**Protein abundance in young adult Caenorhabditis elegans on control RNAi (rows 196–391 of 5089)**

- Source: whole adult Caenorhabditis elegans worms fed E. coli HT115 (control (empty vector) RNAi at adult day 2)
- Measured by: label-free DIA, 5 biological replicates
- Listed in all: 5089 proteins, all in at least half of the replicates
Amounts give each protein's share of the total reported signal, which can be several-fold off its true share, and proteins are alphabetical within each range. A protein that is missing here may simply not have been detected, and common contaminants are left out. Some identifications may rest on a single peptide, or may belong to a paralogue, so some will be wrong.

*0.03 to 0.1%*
symbol	accession	name
aars-2	O01541	Alanine--tRNA ligase, cytoplasmic
acaa-2	O45552	ACetyl-CoA Acyltransferase 2 homolog
acbp-1	O01805	Acyl-CoA-binding protein homolog 1
acer-1	Q18599	ACEtyl-CoA Regulator
aco-1	Q23500	Cytoplasmic aconitate hydratase
act-2	P10984	Actin-2
adh-5	Q17335	Alcohol dehydrogenase class-3
ads-1	O45218	Alkyldihydroxyacetonephosphate synthase
aldo-1	P54216	Fructose-bisphosphate aldolase 1
alh-1	Q20780	ALdehyde deHydrogenase
alh-9	P46562	Putative aldehyde dehydrogenase family 7 member A1 homolog
anc-1	Q9N4M4	Nuclear anchorage protein 1
ant-1.4	G5EFU2	Adenine Nucleotide Translocator
ard-1	Q19102	Alcohol/Ribitol Dehydrogenase family
asb-1	Q20053	ATP synthase F(0) complex subunit B1, mitochondrial
asb-2	Q19126	ATP synthase F(0) complex subunit B2, mitochondrial
asg-1	P90921	Probable ATP synthase subunit g 1, mitochondrial
asg-2	Q18803	Probable ATP synthase subunit g 2, mitochondrial
asp-2	Q86NE0	ASpartyl Protease
asp-5	O01532	ASpartyl Protease
atn-1	Q9XVU8	Alpha-actinin, sarcomeric
B0250.5	Q9XTI0	Probable 3-hydroxyisobutyrate dehydrogenase, mitochondrial
C03C11.1	Q9XVT6	Collagen triple helix repeat protein
C05D11.1	P48053	Uncharacterized protein C05D11.1
C14B9.10	Q8MNV8	Complex III subunit 9
C18B2.5	H2KYV3	G domain-containing protein
C44E4.4	O01806	Lupus La protein
C45B2.1	Q95YC6	Neuropeptide-Like Protein
C46G7.2	O02141	Uncharacterized protein
cah-4	Q21614	Carbonic AnHydrase
calu-1	G5EBH7	CALUmenin (Calcium-binding protein) homolog
car-1	Q9XW17	Protein LSM14 homolog car-1
cccp-1	Q8I0Z1	CARD domain-containing protein
cct-1	P41988	T-complex protein 1 subunit alpha
cct-2	P47207	T-complex protein 1 subunit beta
cct-3	Q9N4J8	T-complex protein 1 subunit gamma
cct-4	P47208	T-complex protein 1 subunit delta
cct-5	P47209	T-complex protein 1 subunit epsilon
cct-7	Q9TZS5	Chaperonin Containing TCP-1
cct-8	Q9N358	T-complex protein 1 subunit theta
CELE_E01G4.6	G5EDV0	CPG4 domain-containing protein
CELE_F29B9.11	Q9GYI1	Cytochrome c oxidase polypeptide VIIc
CELE_F44E5.1	Q9XU97	ATP synthase subunit e, mitochondrial
CELE_F45D3.4	Q20420	Uncharacterized protein
CELE_F54E2.1	Q9TXK1	CUB_2 domain-containing protein
CELE_K08E3.5	Q9XUS6	UTP--glucose-1-phosphate uridylyltransferase
CELE_R04F11.2	Q21732	ATP synthase F(0) complex subunit e, mitochondrial
CELE_R06C1.4	O62337	RRM domain-containing protein
CELE_R07H5.8	Q93934	Adenosine kinase
CELE_T02G5.7	Q22101	Acetyl-CoA C-acetyltransferase
CELE_T02H6.11	Q9N5E4	Cytochrome b-c1 complex subunit 7
CELE_T08H10.1	Q22352	NADP-dependent oxidoreductase domain-containing protein
CELE_T13F3.6	O18089	T20D4.11-like domain-containing protein
CELE_T22F3.3	Q9N5U1	Alpha-1,4 glucan phosphorylase
CELE_T28A11.13	P91508	protein-disulfide reductase
CELE_W08E12.7	Q9N5B3	Peptidase M24 domain-containing protein
CELE_W09C5.8	Q9U329	Cytochrome c oxidase subunit 4
CELE_Y63D3A.7	Q9XWG2	NADH dehydrogenase [ubiquinone] 1 alpha subcomplex subunit 2
CELE_Y69A2AR.3	Q95XG6	NADH dehydrogenase [ubiquinone] flavoprotein 3, mitochondrial
CELE_Y73E7A.2	Q9GUM5	Protein BFR2
CELE_Y79H2A.3	H8ESF6	C2H2-type domain-containing protein
clec-63	O45444	C-type LECtin
clik-1	Q23050	CaLponIn-liKe proteins
clu-1	P34466	Clustered mitochondria protein homolog
cmd-1	O16305	Calmodulin
cox-6A	Q20779	Cytochrome c oxidase subunit 6A, mitochondrial
cpn-3	O01542	Calponin-homology (CH) domain-containing protein
ctc-2	P24894	Cytochrome c oxidase subunit 2
ctsa-1.1	P52717	Serine carboxypeptidase ctsa-1.1
cyn-3	P52011	Peptidyl-prolyl cis-trans isomerase 3
cyn-5	P52013	Peptidyl-prolyl cis-trans isomerase 5
daf-41	Q23280	Co-chaperone protein daf-41
dars-1	Q03577	Aspartate--tRNA ligase, cytoplasmic
dhc-1	Q19020	Dynein heavy chain, cytoplasmic
dhs-28	Q21481	DeHydrogenases, Short chain
dkc-1	O17919	Putative H/ACA ribonucleoprotein complex subunit 4
dlat-1	Q19749	Dihydrolipoyllysine-residue acetyltransferase component of pyruvate dehydrogenase complex, mitochondrial
dld-1	O17953	Dihydrolipoyl dehydrogenase, mitochondrial
eat-6	P90735	Sodium/potassium-transporting ATPase subunit alpha
ech-1.2	Q9BIC3	Enoyl-CoA Hydratase
ech-6	P34559	Probable enoyl-CoA hydratase, mitochondrial
eef-1B.1	P34460	Probable elongation factor 1-beta/1-delta 1
enpl-1	Q22235	Endoplasmin homolog
erfa-1	O16520	Eukaryotic peptide chain release factor subunit 1
erm-1	G5EBK3	Moesin/ezrin/radixin homolog 1
F08B12.4	Q19191	Uncharacterized protein F08B12.4
F27D4.1	Q93615	Probable electron transfer flavoprotein subunit alpha, mitochondrial
fln-1	U4PBJ9	FiLamiN (Actin binding protein) homolog
fum-1	O17214	Probable fumarate hydratase, mitochondrial
gars-1	Q10039	Glycine--tRNA ligase
gcst-1	Q22968	Aminomethyltransferase
gfi-1	Q94246	GEI-4 (Four) Interacting protein
glf-1	G5ECS4	GaLactoFuranose synthesis (UGM, UDP-galactopyranose mutase)
gmpr-1	O16294	GMP reductase
got-1.2	Q22067	Aspartate aminotransferase, cytoplasmic
got-2.2	Q17994	Aspartate aminotransferase
gsr-1	Q93379	Glutathione reductase, mitochondrial
gst-1	P10299	Glutathione S-transferase P
gst-7	P91253	Probable glutathione S-transferase 7
gtbp-1	Q21351	Ras GTPase-activating protein-binding protein gtbp-1
hip-1	G5EE04	Hsp-70 Interacting Protein homolog
his-71/his-72	Q10453	Histone H3.3 type 1
hpd-1	Q22633	4-hydroxyphenylpyruvate dioxygenase
hpo-18	O16298	ATP synthase subunit epsilon, mitochondrial
hprt-1	Q9NF11	Hypoxanthine PhosphoRibosylTransferase homolog
hsp-70	O45246	Heat Shock Protein
ifb-1	Q19289	Intermediate filament protein ifb-1
ifb-2	Q19286	Intermediate filament protein ifb-2
ife-3	O61955	Eukaryotic translation initiation factor 4E-3
iff-1	P34563	Eukaryotic translation initiation factor 5A-1
iff-2	Q20751	Eukaryotic translation initiation factor 5A-2
imb-3	Q9N5V3	IMportin Beta family
inf-1	P27639	Eukaryotic initiation factor 4A
isp-1	O44512	Cytochrome b-c1 complex subunit Rieske, mitochondrial
kars-1	Q22099	Lysine--tRNA ligase
lap-2	Q27245	Putative aminopeptidase W07G4.4
lbp-1	Q20223	Fatty acid-binding protein homolog 1
lbp-2	Q20224	Fatty acid-binding protein homolog 2
lec-5	G5EFI4	Galectin
let-754	P34346	Adenylate kinase
maph-1.1	P91859	Microtubule-associated protein homolog maph-1.1
mel-32	P50432	Serine hydroxymethyltransferase
mif-2	Q18785	MIF-like protein mif-2
msp-10/msp-19/msp-32/…	P05634	Major sperm protein 10/36/56/76
mua-6	O02365	Intermediate filament protein ifa-2
nduv-2	Q20719	Probable NADH dehydrogenase [ubiquinone] flavoprotein 2, mitochondrial
nep-17	O45569	NEPrilysin metallopeptidase family
nex-1	G5EEA8	Annexin
nkb-3	Q9XUY5	Probable sodium/potassium-transporting ATPase subunit beta-3
nog-1	O44411	Nucleolar GTP-binding protein 1
nol-56	Q21276	Nucleolar protein 56
nuo-5	Q9N4Y8	NADH Ubiquinone Oxidoreductase
oac-10	A4V4W2	O-ACyltransferase homolog
oatr-1	Q18040	Probable ornithine aminotransferase, mitochondrial
ogdh-1	O61199	2-oxoglutarate dehydrogenase, mitochondrial
ola-1	P91917	Obg-like ATPase 1
ostb-1	P45971	Dolichyl-diphosphooligosaccharide--protein glycosyltransferase 48 kDa subunit
pab-1	Q9U302	Polyadenylate-binding protein
pam-1	Q4TT88	Puromycin-sensitive aminopeptidase
pas-3	Q9N599	Proteasome subunit alpha type-4
pas-4	Q95005	Proteasome subunit alpha type-7
pas-5	Q95008	Proteasome subunit alpha type-5
pas-7	Q09583	Proteasome subunit alpha type-3
pat-10	G5EF37	Paralysed Arrest at Two-fold
pbs-1	Q966I8	Proteasome subunit beta type
pbs-2	O62102	Proteasome subunit beta type
pccb-1	Q20676	Propionyl Coenzyme A Carboxylase Beta subunit
pck-1	O44906	Phosphoenolypyruvate CarboxyKinase
pck-2	O02286	Phosphoenolypyruvate CarboxyKinase
perm-4	O44144	PERMeable eggshell
pes-9	O18000	Patterned Expression Site
pgk-1	P91427	Probable phosphoglycerate kinase
pgl-1	Q9TZQ3	Guanyl-specific ribonuclease pgl-1
pgl-3	G5EBV6	Guanyl-specific ribonuclease pgl-3
phb-1	Q9BKU4	Mitochondrial prohibitin complex protein 1
pmt-1	Q23552	Phosphoethanolamine N-methyltransferase 1
pmt-2	Q22993	Phosphoethanolamine N-methyltransferase 2
prdx-3	Q21824	Probable peroxiredoxin prdx-3
pyc-1	O17732	Pyruvate carboxylase 1
pyp-1	Q18680	Inorganic pyrophosphatase 1
R05D3.6	P34539	Putative ATP synthase subunit epsilon, mitochondrial
ran-1	O17915	GTP-binding nuclear protein ran-1
ret-1	G5EDI2	Reticulon-like protein
rla-2	Q9U1X9	Ribosomal protein, Large subunit, Acidic (P1)
rme-1	Q9N5B7	Receptor Mediated Endocytosis
rpl-23A.1	P48162	Large ribosomal subunit protein uL23A
rps-30	Q18231	Ribosomal Protein, Small subunit
rps-5	P49041	Small ribosomal subunit protein uS7
rpt-5	O76371	26S protease regulatory subunit 6A
rpt-6	Q9XTT9	26S proteasome regulatory subunit 8
rsp-3	Q9NEW6	Probable splicing factor, arginine/serine-rich 3
sams-3	P50305	Probable S-adenosylmethionine synthase 3
sca-1	G5EEK8	Calcium-transporting ATPase
sdha-1	Q09508	Succinate dehydrogenase [ubiquinone] flavoprotein subunit, mitochondrial
sec-61	O18239	Yeast SEC homolog
sec-61.G	Q19967	Protein transport protein Sec61 subunit gamma
sip-1	Q20363	Stress-induced protein 1
smo-1	P55853	Small ubiquitin-related modifier
sod-1	P34697	Superoxide dismutase [Cu-Zn]
spe-5	Q9N5A0	V-type proton ATPase subunit B 2
sqd-1	Q8MXR6	Homologous to Drosophila SQD (Squid) protein
suca-1	P53588	Succinate--CoA ligase [ADP-forming] subunit beta, mitochondrial
sucl-1	P53596	Succinate--CoA ligase [ADP/GDP-forming] subunit alpha, mitochondrial
tag-18	Q22508	Uncharacterized protein
tald-1	Q966C7	Transaldolase
tars-1	P52709	Threonine--tRNA ligase, cytoplasmic
tba-2	P34690	Tubulin alpha-2 chain
tba-6	P91873	TuBulin, Alpha
tpi-1	Q10657	Triosephosphate isomerase
trap-1	Q95XT5	TRanslocon-Associated Protein
uba-1	Q27481	UBA (Human ubiquitin) related
unc-89	O01761	Muscle M-line assembly protein unc-89
upb-1	Q19437	UreidoPropionase Beta
vha-11	Q9XXU9	V-type proton ATPase subunit C
vha-15	Q22494	Probable V-type proton ATPase subunit H 2
vps-35	Q21053	Vacuolar protein sorting-associated protein 35